Title: bfrB – Bacterioferritin BfrB in Pseudomonas aeruginosa [Q9HY79]

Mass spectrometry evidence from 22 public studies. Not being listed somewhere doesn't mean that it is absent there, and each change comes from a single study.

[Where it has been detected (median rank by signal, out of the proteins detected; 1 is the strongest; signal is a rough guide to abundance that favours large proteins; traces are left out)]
pellicle biofilm	no. 180 of 1800 (1 study)
intracellular in epithelial cells (Pseudomonas aeruginosa with Homo sapiens)	no. 400 of 4200 (1 study)
cultured cells	no. 340 of 2700 (16 studies, middle half 200 to 510)
cultured cells (Pseudomonas aeruginosa with Achromobacter xylosoxidans)	no. 250 of 840 (1 study)
cultured cells (Pseudomonas aeruginosa with Pseudomonas phage phiKZ)	no. 600 of 3000 (2 studies, 590 to 610)
cultured cells (Pseudomonas aeruginosa with Pseudomonas phage WCHPA-P1)	no. 1500 of 3400 (1 study)

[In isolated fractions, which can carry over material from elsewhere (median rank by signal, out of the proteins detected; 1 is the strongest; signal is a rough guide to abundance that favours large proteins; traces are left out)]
cultured cells, polyphosphate granule-enriched pellet	no. 56 of 720 (1 study)
cultured cells, extracellular vesicles	no. 82 of 1500 (2 studies, 63 to 100)
cultured cells, outer membrane	no. 56 of 490 (1 study)
cultured cells, soluble fraction	no. 140 of 2200 (1 study)

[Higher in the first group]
hydrogen peroxide (2 h) vs untreated 2 h control, in Pseudomonas aeruginosa clinical isolate LESB58 grown in cation-adjusted Mueller-Hinton broth: 1.9x (n=4)
hydrogen peroxide (2 h) vs untreated 2 h control, in Pseudomonas aeruginosa clinical isolate LESlike1 grown in cation-adjusted Mueller-Hinton broth: 3.6x (n=4)

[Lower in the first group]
oxaborole-resistant mutant 5 vs wild type, in Pseudomonas aeruginosa cultured in LB medium to early stationary phase: 1.5x (n=4)
transition to carbon starvation (immediately after switch) vs 48 h nitrogen starvation, in Pseudomonas aeruginosa UCBPP-PA14 cells in MOPS minimal medium: 3.1x (n=4)
24 h carbon starvation (after nitrogen starvation) vs 48 h nitrogen starvation, in Pseudomonas aeruginosa UCBPP-PA14 cells in MOPS minimal medium: 1.6x (n=4)
nutrient-replete growth vs 48 h nitrogen starvation, in Pseudomonas aeruginosa UCBPP-PA14 cells in MOPS minimal medium: 6.2x (n=4)

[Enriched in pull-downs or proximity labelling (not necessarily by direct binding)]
heme probe IW02 vs DMSO, in probe-labelled, biotin-enriched proteins from Pseudomonas aeruginosa PAO1 cells: 2.2x (n=4)